**Clostridioides difficile CD630_31670, Phosphatidylethanolamine-binding regulatory protein**

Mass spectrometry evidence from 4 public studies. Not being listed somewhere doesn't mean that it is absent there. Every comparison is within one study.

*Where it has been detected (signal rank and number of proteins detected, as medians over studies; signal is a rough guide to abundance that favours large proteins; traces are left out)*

- cultured cells — no. 410 of 1600 (3 studies, 280 to 650)
- cultured cells (Clostridioides difficile with Agathobacter rectalis) — no. 820 of 1700 (1 study)

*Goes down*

- spores of Clostridioides difficile 630 vs vegetative cells of Clostridioides difficile 630 grown in culture | spores vs vegetative cells | 2.5-fold (n=3)